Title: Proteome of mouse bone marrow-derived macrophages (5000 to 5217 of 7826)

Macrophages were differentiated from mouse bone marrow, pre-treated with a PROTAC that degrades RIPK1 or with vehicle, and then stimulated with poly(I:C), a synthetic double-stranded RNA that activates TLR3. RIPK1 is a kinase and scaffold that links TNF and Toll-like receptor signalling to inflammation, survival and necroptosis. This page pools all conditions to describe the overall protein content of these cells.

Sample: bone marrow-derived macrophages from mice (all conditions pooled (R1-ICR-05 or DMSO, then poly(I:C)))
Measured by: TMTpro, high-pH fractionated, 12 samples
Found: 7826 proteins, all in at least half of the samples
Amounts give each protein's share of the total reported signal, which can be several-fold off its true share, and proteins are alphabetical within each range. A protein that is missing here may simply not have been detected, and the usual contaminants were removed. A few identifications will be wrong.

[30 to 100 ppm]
N(4)-(beta-N-acetylglucosaminyl)-L-asparaginase (Aga)
1-acyl-sn-glycerol-3-phosphate acyltransferase alpha (Agpat1)
A-kinase anchor protein 1, mitochondrial (Akap1)
Protein angel homolog 2 (Angel2)
Serine/threonine-protein phosphatase 6 regulatory ankyrin repeat subunit A (Ankrd28)
Amyloid beta precursor protein binding family B member 2 (Apbb2)
ADP-ribosylation factor 4 (Arf4)
Rho GTPase-activating protein 11A (Arhgap11a)
ADP-ribosylation factor-like protein 6 (Arl6)
Bcl2-associated agonist of cell death (Bad)
Bcl-2 homologous antagonist/killer (Bak1)
Bromodomain adjacent to zinc finger domain protein 2B (Baz2b)
Transcription factor TFIIIB component B'' homolog (Bdp1)
Biogenesis of lysosome-related organelles complex 1 subunit 4 (Bloc1s4)
Breast cancer type 1 susceptibility protein homolog (Brca1)
BRI3-binding protein (Bri3bp)
Biotinidase (Btd)
Caspase-9 (Casp9)
Coiled-coil domain-containing protein 91 (Ccdc91)
CCN family member 2 (Ccn2)
Cyclin-dependent kinase inhibitor 1B (Cdkn1b)
Phosphatidate cytidylyltransferase 2 (Cds2)
Coiled-coil-helix-coiled-coil-helix domain-containing protein 5 (Chchd5)
Cold-inducible RNA-binding protein (Cirbp)
Cytoskeleton-associated protein 2-like (Ckap2l)
CLK4-associating serine/arginine rich protein (Clasrp)
CCR4-NOT transcription complex subunit 4 (Cnot4)
CCR4-NOT transcription complex subunit 8 (Cnot8)
COMM domain-containing protein 7 (Commd7)
Ubiquinone biosynthesis monooxygenase COQ6, mitochondrial (Coq6)
Cytochrome c oxidase subunit 7A2-like, mitochondrial (Cox7a2l)
Carboxypeptidase Q (Cpq)
Chondroitin sulfate N-acetylgalactosaminyltransferase 2 (Csgalnact2)
Cytochrome b5 reductase 4 (Cyb5r4)
Death-associated protein kinase 3 (Dapk3)
DCN1-like protein 5 (Dcun1d5)
Probable ATP-dependent RNA helicase DDX49 (Ddx49)
ATP-dependent RNA helicase DDX51 (Ddx51)
Diacylglycerol kinase delta (Dgkd)
DnaJ homolog subfamily B member 14 (Dnajb14)
DnaJ homolog subfamily C member 21 (Dnajc21)
DnaJ homolog subfamily C member 24 (Dnajc24)
Dipeptidase 1 (Dpep1)
ELL-associated factor 1 (Eaf1)
EH domain-containing protein 2 (Ehd2)
Eukaryotic translation initiation factor 4E type 3 (Eif4e3)
ELMO domain-containing protein 2 (Elmod2)
ER membrane protein complex subunit 4 (Emc4)
Mammalian ependymin-related protein 1 (Epdr1)
Exostosin-2 (Ext2)
FAST kinase domain-containing protein 2, mitochondrial (Fastkd2)
F-box only protein 28 (Fbxo28)
Peptidyl-prolyl cis-trans isomerase FKBP1A (Fkbp1a)
Ketosamine-3-kinase (Fn3krp)
Focadhesin (Focad)
FSD1-like protein (Fsd1l)
Glutamine amidotransferase-like class 1 domain-containing protein 1 (Gatd1)
Glycerophosphodiester phosphodiesterase 1 (Gde1)
D-glucuronyl C5-epimerase (Glce)
Guanine nucleotide-binding protein subunit alpha-15 (Gna15)
Vesicle transport protein GOT1B (Golt1b)
Golgi reassembly-stacking protein 1 (Gorasp1)
Protein GPR107 (Gpr107)
G-protein-signaling modulator 3 (Gpsm3)
Genetic suppressor element 1 (Gse1)
H-2 class II histocompatibility antigen, A beta chain (H2-Ab1)
Histone H2A type 2-B (H2ac21)
5'-deoxynucleotidase HDDC2 (Hddc2)
Haloacid dehalogenase-like hydrolase domain-containing 5 (Hdhd5)
15-hydroxyprostaglandin dehydrogenase [NAD(+)] (Hpgd)
Intraflagellar transport protein 140 homolog (Ift140)
Intraflagellar transport protein 22 homolog (Ift22)
Insulin-like growth factor 1 (Igf1)
U3 small nucleolar ribonucleoprotein protein IMP3 (Imp3)
Interferon regulatory factor 2-binding protein 1 (Irf2bp1)
KAT8 regulatory NSL complex subunit 3 (Kansl3)
E3 ubiquitin-protein ligase KCMF1 (Kcmf1)
Lysine-specific demethylase 2B (Kdm2b)
Lysine-specific demethylase 5C (Kdm5c)
Dyslexia-associated protein KIAA0319-like protein (Kiaa0319l)
DNA/RNA-binding protein KIN17 (Kin)
KxDL motif-containing protein 1 (Kxd1)
Linker for activation of T-cells family member 2 (Lat2)
Protein lin-54 homolog (Lin54)
Protein lin-9 homolog (Lin9)
LIM and cysteine-rich domains protein 1 (Lmcd1)
Lipase maturation factor 1 (Lmf1)
Lysophospholipid acyltransferase 5 (Lpcat3)
Volume-regulated anion channel subunit LRRC8D (Lrrc8d)
Leucine-rich repeat serine/threonine-protein kinase 2 (Lrrk2)
U6 snRNA-associated Sm-like protein LSm7 (Lsm7)
Transcription factor Maf (Maf)
Mitogen-activated protein kinase kinase kinase 1 (Map3k1)
Microtubule-associated protein RP/EB family member 3 (Mapre3)
Muscleblind-like protein 1 (Mbnl1)
Mediator of RNA polymerase II transcription subunit 29 (Med29)
Mediator of RNA polymerase II transcription subunit 8 (Med8)
Menin (Men1)
Mitochondrial fission factor (Mff)
Microsomal glutathione S-transferase 1 (Mgst1)
E3 ubiquitin-protein ligase Midline-1 (Mid1)
Mitochondrial dynamics protein MID51 (Mief1)
Mis18-binding protein 1 (Mis18bp1)
MIT domain-containing protein 1 (Mitd1)
MAP kinase-interacting serine/threonine-protein kinase 1 (Mknk1)
CDK-activating kinase assembly factor MAT1 (Mnat1)
Mortality factor 4-like protein 1 (Morf4l1)
Large ribosomal subunit protein mL51 (Mrpl51)
Small ribosomal subunit protein uS10m (Mrps10)
Large ribosomal subunit protein mL66 (Mrps18a)
Small ribosomal subunit protein uS2m (Mrps2)
Cytochrome b (Mt-Cyb)
N-alpha-acetyltransferase 20 (Naa20)
Nectin-2 (Nectin2)
NFAT activation molecule 1 (Nfam1)
Protein NipSnap homolog 3B (Nipsnap3b)
60S ribosomal export protein NMD3 (Nmd3)
H/ACA ribonucleoprotein complex subunit 3 (Nop10)
28S rRNA (cytosine-C(5))-methyltransferase (Nsun5)
Cancer-related nucleoside-triphosphatase homolog (Ntpcr)
Origin recognition complex subunit 5 (Orc5)
Osteopetrosis-associated transmembrane protein 1 (Ostm1)
MLV-related proviral Env polyprotein (P10404)
Phosphoglycerate mutase 2 (Pgam2)
Phosphorylase b kinase gamma catalytic chain, liver/testis isoform (Phkg2)
Pleckstrin homology-like domain family B member 2 (Phldb2)
Phytanoyl-CoA dioxygenase, peroxisomal (Phyh)
Phosphatidylinositol 4,5-bisphosphate 3-kinase catalytic subunit alpha isoform (Pik3ca)
Urokinase-type plasminogen activator (Plau)
Serine/threonine-protein kinase PLK2 (Plk2)
Patatin-like phospholipase domain-containing protein 2 (Pnpla2)
Protein O-glucosyltransferase 3 (Poglut3)
DNA-directed RNA polymerase I subunit RPA49 (Polr1e)
DNA-directed RNA polymerase III subunit RPC3 (Polr3c)
Serine/threonine-protein phosphatase 2A catalytic subunit beta isoform (Ppp2cb)
Protein kinase C eta type (Prkch)
Protein kinase C iota type (Prkci)
Proline-rich protein 12 (Prr12)
UPF0461 protein C5orf24 homolog (Q80X32)
Uncharacterized protein CXorf38 homolog (Q8C5K5)
Transmembrane protein C16orf54 homolog (Q8C708)
UPF0598 protein C8orf82 homolog (Q8VE95)
RAS guanyl-releasing protein 2 (Rasgrp2)
RNA-binding protein 33 (Rbm33)
Roquin-1 (Rc3h1)
CAAX prenyl protease 2 (Rce1)
RELT-like protein 1 (Rell1)
Reticulophagy regulator 1 (Retreg1)
Guanine nucleotide exchange factor subunit RIC1 (Ric1)
RILP-like protein 2 (Rilpl2)
E3 ubiquitin-protein ligase RNF181 (Rnf181)
Ribosomal protein S6 kinase beta-2 (Rps6kb2)
Pseudouridylate synthase RPUSD2 (Rpusd2)
Reticulon-3 (Rtn3)
Secernin-2 (Scrn2)
Succinate dehydrogenase assembly factor 2, mitochondrial (Sdhaf2)
Succinate dehydrogenase [ubiquinone] cytochrome b small subunit, mitochondrial (Sdhd)
Septin-10 (Septin10)
Splicing factor 3B subunit 5 (Sf3b5)
Scm-like with four MBT domains protein 1 (Sfmbt1)
Serine/threonine-protein kinase Sgk3 (Sgk3)
SH2 domain-containing protein 3C (Sh2d3c)
Single Ig IL-1-related receptor (Sigirr)
Solute carrier family 15 member 3 (Slc15a3)
Proton-coupled zinc antiporter SLC30A1 (Slc30a1)
Zinc transporter 7 (Slc30a7)
Acetyl-coenzyme A transporter 1 (Slc33a1)
Solute carrier family 35 member F6 (Slc35f6)
Zinc transporter ZIP11 (Slc39a11)
Sodium/hydrogen exchanger 7 (Slc9a7)
Smad nuclear-interacting protein 1 (Snip1)
Small nuclear ribonucleoprotein Sm D1 (Snrpd1)
Small nuclear ribonucleoprotein E (Snrpe)
Sorting nexin-7 (Snx7)
Signal recognition particle 14 kDa protein (Srp14)
Signal recognition particle 19 kDa protein (Srp19)
Signal transducer and activator of transcription 5B (Stat5b)
Serine/threonine-protein kinase 17B (Stk17b)
Serine/threonine-protein kinase 25 (Stk25)
Deoxyribonuclease TATDN1 (Tatdn1)
Tax1-binding protein 3 (Tax1bp3)
Tudor and KH domain-containing protein (Tdrkh)
Telomeric repeat-binding factor 2 (Terf2)
TGF-beta receptor type-2 (Tgfbr2)
Tight junction protein 1 (Tjp1)
Serine/threonine-protein kinase tousled-like 2 (Tlk2)
Transmembrane protein 106B (Tmem106b)
Transmembrane protein 192 (Tmem192)
Transmembrane protein 9B (Tmem9b)
Mitochondrial import receptor subunit TOM6 homolog (Tomm6)
E3 ubiquitin-protein ligase TRAF7 (Traf7)
Ubiquitin-conjugating enzyme E2 A (Ube2a)
Ubiquitin-conjugating enzyme E2 D3 (Ube2d3)
Ubiquitin-conjugating enzyme E2 G2 (Ube2g2)
Ubiquitin-conjugating enzyme E2 J1 (Ube2j1)
Ubiquilin-2 (Ubqln2)
Ubiquitin-fold modifier 1 (Ufm1)
Upstream stimulatory factor 1 (Usf1)
Ubl carboxyl-terminal hydrolase 18 (Usp18)
rRNA-processing protein UTP23 homolog (Utp23)
Guanine nucleotide exchange factor VAV2 (Vav2)
Vezatin (Vezt)
Intermembrane lipid transfer protein VPS13B (Vps13b)
Vacuolar protein sorting-associated protein 37B (Vps37b)
Vacuolar protein sorting-associated protein 37C (Vps37c)
Actin nucleation-promoting factor WASL (Wasl)
tRNA (guanine-N(7)-)-methyltransferase non-catalytic subunit WDR4 (Wdr4)
GATOR2 complex protein WDR59 (Wdr59)
DNA repair protein XRCC4 (Xrcc4)
Zinc finger and BTB domain-containing protein 1 (Zbtb1)
Protein archease (Zbtb8os)
Zinc finger CCCH-type with G patch domain-containing protein (Zgpat)
Zinc fingers and homeoboxes protein 1 (Zhx1)
Zinc finger protein 106 (Znf106)
Zinc finger protein 148 (Znf148)
Zinc finger protein 706 (Znf706)
U2 small nuclear ribonucleoprotein auxiliary factor 35 kDa subunit-related protein 2 (Zrsr2)
Zinc finger and SCAN domain-containing protein 26 (Zscan26)